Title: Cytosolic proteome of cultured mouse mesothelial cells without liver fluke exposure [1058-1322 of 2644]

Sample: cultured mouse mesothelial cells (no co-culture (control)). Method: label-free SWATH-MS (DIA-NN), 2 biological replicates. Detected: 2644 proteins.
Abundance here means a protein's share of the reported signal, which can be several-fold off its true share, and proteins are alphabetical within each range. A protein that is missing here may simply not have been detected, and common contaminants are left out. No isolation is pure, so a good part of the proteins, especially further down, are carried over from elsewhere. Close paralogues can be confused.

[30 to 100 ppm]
  Actl6a (Actin-like protein 6A)
  Acyp1 (Acylphosphatase-1)
  Add1 (Alpha-adducin)
  Alad (Delta-aminolevulinic acid dehydratase)
  Ankrd17 (Ankyrin repeat domain-containing protein 17)
  Ap1b1/Ap2b1 (AP-1 complex subunit beta-1)
  Ap1g1 (AP-1 complex subunit gamma-1)
  Ap1m1 (AP-1 complex subunit mu-1)
  Ap2a2 (AP-2 complex subunit alpha-2)
  Ap2b1 (AP-2 complex subunit beta)
  Apbb1ip (Amyloid beta A4 precursor protein-binding family B member 1-interacting protein)
  Apex1 (DNA repair nuclease/redox regulator APEX1)
  Arg1 (Arginase-1)
  Arhgap1 (Rho GTPase-activating protein 1)
  Arl8a/Arl8b (ADP-ribosylation factor-like protein 8A)
  Atp1a1 (Sodium/potassium-transporting ATPase subunit alpha-1)
  Atp2a2 (Sarcoplasmic/endoplasmic reticulum calcium ATPase 2)
  Atp5f1a (ATP synthase F(1) complex subunit alpha, mitochondrial)
  Atp5f1e (ATP synthase F(1) complex subunit epsilon, mitochondrial)
  Atp6v1d (V-type proton ATPase subunit D)
  Bicd2 (Protein bicaudal D homolog 2)
  Blvra (Biliverdin reductase A)
  Bola2 (BolA-like protein 2)
  Cab39 (Calcium-binding protein 39)
  Cald1 (Caldesmon 1)
  Calm1/Calm2/Calm3 (Calmodulin-1)
  Camk2d (Calcium/calmodulin-dependent protein kinase type II subunit delta)
  Capn2 (Calpain-2 catalytic subunit)
  Casp1 (Caspase-1)
  Casp7 (Caspase-7)
  Ccdc124 (Coiled-coil domain-containing protein 124)
  Ccdc25 (Coiled-coil domain-containing protein 25)
  Cd2bp2 (CD2 antigen cytoplasmic tail-binding protein 2)
  Cdk11b (Cyclin-dependent kinase 11B)
  Ces1f (Carboxylesterase 1F)
  Cfap20 (Cilia- and flagella-associated protein 20)
  Ckap4 (Cytoskeleton-associated protein 4)
  Cluh (Clustered mitochondria protein homolog)
  Cnn2 (Calponin-2)
  Commd3 (COMM domain-containing protein 3)
  Cops5 (COP9 signalosome complex subunit 5)
  Cops6 (COP9 signalosome complex subunit 6)
  Coro1c (Coronin-1C)
  Coro7 (Coronin-7)
  Cpne1 (Copine-1)
  Cpox (Oxygen-dependent coproporphyrinogen-III oxidase, mitochondrial)
  Cpsf1 (Cleavage and polyadenylation specificity factor subunit 1)
  Creld2 (Protein disulfide isomerase Creld2)
  Crip1 (Cysteine-rich protein 1)
  Cstf1 (Cleavage stimulation factor subunit 1)
  Cstf2t (Cleavage stimulation factor subunit 2 tau variant)
  Ctr9 (RNA polymerase-associated protein CTR9 homolog)
  Cul2 (Cullin-2)
  Cyfip1 (Cytoplasmic FMR1-interacting protein 1)
  Cyfip2/Cyfip1 (Cytoplasmic FMR1-interacting protein 2)
  Dck (Deoxycytidine kinase)
  Ddx17 (Probable ATP-dependent RNA helicase DDX17)
  Ddx21 (Nucleolar RNA helicase 2)
  Ddx41 (Probable ATP-dependent RNA helicase DDX41)
  Ddx54 (ATP-dependent RNA helicase DDX54)
  Dhx29 (ATP-dependent RNA helicase DHX29)
  Diaph1 (Protein diaphanous homolog 1)
  Dnm1/Dnm2 (Dynamin-1)
  Dnpep (Aspartyl aminopeptidase)
  Drg1 (Developmentally-regulated GTP-binding protein 1)
  Drg2 (Developmentally-regulated GTP-binding protein 2)
  Eef1e1 (Eukaryotic translation elongation factor 1 epsilon-1)
  Ehd4 (EH domain-containing protein 4)
  Eif2b3 (Translation initiation factor eIF2B subunit gamma)
  Eif2b4 (Translation initiation factor eIF2B subunit delta)
  Elp2 (Elongator complex protein 2)
  Epb41l2 (Band 4.1-like protein 2)
  Eppk1 (Epiplakin)
  Etfdh (Electron transfer flavoprotein-ubiquinone oxidoreductase, mitochondrial)
  Ethe1 (Persulfide dioxygenase ETHE1, mitochondrial)
  Ewsr1 (RNA-binding protein EWS)
  Fam107b (Protein FAM107B)
  Fam114a1 (Protein Noxp20)
  Far1 (Fatty acyl-CoA reductase 1)
  Farsa (Phenylalanine--tRNA ligase alpha subunit)
  Fbxo22 (F-box only protein 22)
  Fermt2 (Fermitin family homolog 2)
  Fto (Alpha-ketoglutarate-dependent dioxygenase FTO)
  Gaa (Lysosomal alpha-glucosidase)
  Galk1 (Galactokinase)
  Gclc (Glutamate--cysteine ligase catalytic subunit)
  Gcn1 (Stalled ribosome sensor GCN1)
  Gnb1 (Guanine nucleotide-binding protein G(I)/G(S)/G(T) subunit beta-1)
  Gnpda1 (Glucosamine-6-phosphate deaminase 1)
  Gpx1 (Glutathione peroxidase 1)
  Grb2 (Growth factor receptor-bound protein 2)
  Gsn (Gelsolin)
  Gstp3 (Glutathione S-transferase)
  Gtpbp1 (GTP-binding protein 1)
  Gyg1 (Glycogenin-1)
  H2az1/H2az2 (Histone H2A.Z)
  Habp2 (Factor VII-activating protease)
  Hdac2 (Histone deacetylase 2)
  Hectd1 (E3 ubiquitin-protein ligase HECTD1)
  Hnrnpul2 (Heterogeneous nuclear ribonucleoprotein U-like protein 2)
  Hspb8 (Heat shock protein beta-8)
  Idh3a (Isocitrate dehydrogenase [NAD] subunit alpha, mitochondrial)
  Igf2bp2 (Insulin-like growth factor 2 mRNA-binding protein 2)
  Ilkap (Integrin-linked kinase-associated serine/threonine phosphatase 2C)
  Ipo11 (Importin-11)
  Iqsec2 (IQ motif and SEC7 domain-containing protein 2)
  Isoc1 (Isochorismatase domain-containing protein 1)
  Ist1 (IST1 homolog)
  Khdrbs1 (KH domain-containing, RNA-binding, signal transduction-associated protein 1)
  Khsrp (Far upstream element-binding protein 2)
  Larp4 (La-related protein 4)
  Lcmt1 (Leucine carboxyl methyltransferase 1)
  Lims1 (LIM and senescent cell antigen-like-containing domain protein 1)
  Lpl (Lipoprotein lipase)
  Lpp (Lipoma-preferred partner homolog)
  Lrrc47 (Leucine-rich repeat-containing protein 47)
  Lrrc58 (Leucine-rich repeat-containing protein 58)
  Lypla2 (Acyl-protein thioesterase 2)
  Map1s (Microtubule-associated protein 1S)
  Mbnl1 (Muscleblind-like protein 1)
  Mesd (LRP chaperone MESD)
  Msrb3 (Methionine-R-sulfoxide reductase B3, mitochondrial)
  Mta2 (Metastasis-associated protein MTA2)
  Mtr (Methionine synthase)
  Mtrex (Exosome RNA helicase MTR4)
  Mvp (Major vault protein)
  Nab2 (NGFI-A-binding protein 2)
  Nagk (N-acetyl-D-glucosamine kinase)
  Necap2 (Adaptin ear-binding coat-associated protein 2)
  Nqo1 (NAD(P)H dehydrogenase [quinone] 1)
  Nt5dc1 (5'-nucleotidase domain-containing protein 1)
  Ntmt1 (N-terminal Xaa-Pro-Lys N-methyltransferase 1)
  Nudt9 (ADP-ribose pyrophosphatase, mitochondrial)
  Nup155 (Nuclear pore complex protein Nup155)
  Osbp (Oxysterol-binding protein 1)
  Pabpc1l (Polyadenylate-binding protein 1-like)
  Pabpc2 (Polyadenylate-binding protein)
  Parn (Poly(A)-specific ribonuclease PARN)
  Parva (Alpha-parvin)
  Pbk (Lymphokine-activated killer T-cell-originated protein kinase)
  Pcyt1a (Choline-phosphate cytidylyltransferase A)
  Pcyt2 (Ethanolamine-phosphate cytidylyltransferase)
  Pdcd5 (Programmed cell death protein 5)
  Pde6d (Retinal rod rhodopsin-sensitive cGMP 3',5'-cyclic phosphodiesterase subunit delta)
  Pdlim1 (PDZ and LIM domain protein 1)
  Pdlim7 (PDZ and LIM domain protein 7)
  Pes1 (Pescadillo homolog)
  Pi4ka (Phosphatidylinositol 4-kinase alpha)
  Pin4 (Peptidyl-prolyl cis-trans isomerase NIMA-interacting 4)
  Pithd1 (PITH domain-containing protein 1)
  Pitpnb (Phosphatidylinositol transfer protein beta isoform)
  Pold1 (DNA polymerase delta catalytic subunit)
  Polr2b (DNA-directed RNA polymerase II subunit RPB2)
  Polr2e (DNA-directed RNA polymerases I, II, and III subunit RPABC1)
  Polr2m (Polymerase (RNA) II (DNA directed) polypeptide M)
  Ppfia1 (Ppfia1 protein)
  Ppil1 (Peptidyl-prolyl cis-trans isomerase-like 1)
  Ppm1a (Protein phosphatase 1A)
  Ppp1r12a (Protein phosphatase 1 regulatory subunit 12A)
  Ppp1r21 (Protein phosphatase 1 regulatory subunit 21)
  Ppp2r2a (Serine/threonine-protein phosphatase 2A 55 kDa regulatory subunit B alpha isoform)
  Ppp3cb (Serine/threonine-protein phosphatase 2B catalytic subunit beta isoform)
  Ppp4c (Serine/threonine-protein phosphatase 4 catalytic subunit)
  Ppp6c (Serine/threonine-protein phosphatase 6 catalytic subunit)
  Ppp6r3 (Serine/threonine-protein phosphatase 6 regulatory subunit 3)
  Pqbp1 (Polyglutamine-binding protein 1)
  Prkaa1 (5'-AMP-activated protein kinase catalytic subunit alpha-1)
  Prpsap1 (Phosphoribosyl pyrophosphate synthase-associated protein 1)
  Prrc2c (Protein PRRC2C)
  Psip1 (PC4 and SFRS1-interacting protein)
  Psme2 (Proteasome activator complex subunit 2)
  Psme3ip1 (PSME3-interacting protein)
  Puf60 (Poly(U)-binding-splicing factor PUF60)
  Pura (Transcriptional activator protein Pur-alpha)
  Pwp1 (Periodic tryptophan protein 1 homolog)
  Pycr3 (Pyrroline-5-carboxylate reductase 3)
  Qki (KH domain-containing RNA-binding protein QKI)
  Rab14 (Ras-related protein Rab-14)
  Rae1 (mRNA export factor)
  Rap1b (Ras-related protein Rap-1b)
  Raver1 (Ribonucleoprotein PTB-binding 1)
  Rbm28 (RNA-binding protein 28)
  Rbm39 (RNA-binding protein 39)
  Rbmx (RNA-binding motif protein, X chromosome)
  Rlig1 (RNA ligase 1)
  Rnpep (Aminopeptidase B)
  Rpe (Ribulose-phosphate 3-epimerase)
  Rraga (Ras-related GTP-binding protein A)
  RtcA (RNA 3'-terminal phosphate cyclase)
  Rtf1 (RNA polymerase-associated protein RTF1 homolog)
  RTRAF (RNA transcription, translation and transport factor protein)
  Sbds (Ribosome maturation protein SBDS)
  Sdf2l1 (Stromal cell-derived factor 2-like protein 1)
  Sec23b (Protein transport protein Sec23B)
  Sec24c (SEC24 homolog C, COPII coat complex component)
  Septin8 (Septin-8)
  Serpinb1b/Serpinb1a (Leukocyte elastase inhibitor B)
  Setd7 (Histone-lysine N-methyltransferase SETD7)
  Sf1 (Splicing factor 1)
  Sh3gl1 (Endophilin-A2)
  Shcbp1 (SHC SH2 domain-binding protein 1)
  Slc25a12 (Electrogenic aspartate/glutamate antiporter SLC25A12, mitochondrial)
  Slc25a4/Slc25a5 (ADP/ATP translocase 1)
  Smarca1/Smarca5 (SWI/SNF-related matrix-associated actin-dependent regulator of chromatin subfamily A member 1)
  Smarcc1 (SWI/SNF complex subunit SMARCC1)
  Smc1a (Structural maintenance of chromosomes protein 1A)
  Smc3 (Structural maintenance of chromosomes protein 3)
  Smc4 (Structural maintenance of chromosomes protein 4)
  Sms (Spermine synthase)
  Snrnp40 (U5 small nuclear ribonucleoprotein 40 kDa protein)
  Snrpb2 (U2 small nuclear ribonucleoprotein B'')
  Snrpd1 (Small nuclear ribonucleoprotein Sm D1)
  Snrpg (Small nuclear ribonucleoprotein G)
  Snx6 (Sorting nexin-6)
  Sptan1 (Spectrin alpha chain, non-erythrocytic 1)
  Sptbn1 (Spectrin beta chain, non-erythrocytic 1)
  Srp14 (Signal recognition particle 14 kDa protein)
  Srp54 (Signal recognition particle subunit SRP54)
  Srpk1 (SRSF protein kinase 1)
  Ssna1 (Microtubule nucleation factor SSNA1)
  Stat3 (Signal transducer and activator of transcription 3)
  Stk24 (Serine/threonine-protein kinase 24)
  Strip1 (Striatin-interacting protein 1)
  Swap70 (Switch-associated protein 70)
  Tardbp (TAR DNA-binding protein 43)
  Tbc1d17 (TBC1 domain family member 17)
  Tbcb (Tubulin-folding cofactor B)
  Tes (Testin)
  Tfg (TFG protein)
  Timm44 (Mitochondrial import inner membrane translocase subunit TIM44)
  Tjp1 (Tight junction protein 1)
  Tpr (Nucleoprotein TPR)
  transcript=maker-scaffold10x_1237_pilon-snap-gene-0.3-mRNA-1
  transcript=maker-scaffold10x_1476_pilon-snap-gene-0.42-mRNA-1
  transcript=maker-scaffold10x_1695_pilon-snap-gene-0.0-mRNA-1
  transcript=maker-scaffold10x_933_pilon-snap-gene-0.85-mRNA-1
  Trmt112 (Multifunctional methyltransferase subunit TRM112-like protein)
  Trub1 (Pseudouridylate synthase TRUB1)
  Tsen34 (tRNA-splicing endonuclease subunit Sen34)
  Tsg101 (Tumor susceptibility gene 101 protein)
  Ttn (Titin)
  Tubg1 (Tubulin gamma-1 chain)
  Tusc3 (Dolichyl-diphosphooligosaccharide--protein glycosyltransferase subunit TUSC3)
  Twf2 (Twinfilin-2)
  Txlna (Alpha-taxilin)
  Txndc17 (Thioredoxin domain-containing protein 17)
  U2af2 (Splicing factor U2AF 65 kDa subunit)
  Ube2z (Ubiquitin-conjugating enzyme E2 Z)
  Ube3c (Ubiquitin-protein ligase E3C)
  Ube4b (Ubiquitin conjugation factor E4 B)
  Ubxn7 (UBX domain-containing protein 7)
  Uso1 (General vesicular transport factor p115)
  Usp10 (Ubiquitin carboxyl-terminal hydrolase 10)
  Usp14 (Ubiquitin carboxyl-terminal hydrolase 14)
  Usp47 (Ubiquitin carboxyl-terminal hydrolase 47)
  Usp9x (Ubiquitin carboxyl-terminal hydrolase 9X)
  Vps16 (Vacuolar protein sorting-associated protein 16 homolog)
  Vps25 (Vacuolar protein-sorting-associated protein 25)
  Vps26b (Vacuolar protein sorting-associated protein 26B)
  Wdr6 (tRNA (34-2'-O)-methyltransferase regulator WDR6)
  Wdr81 (WD repeat-containing protein 81)
  Wipi2 (WD repeat domain phosphoinositide-interacting protein 2)
  Xpo7 (Exportin-7)
  Xrcc6 (X-ray repair cross-complementing protein 6)
  Zc3h15 (Zinc finger CCCH domain-containing protein 15)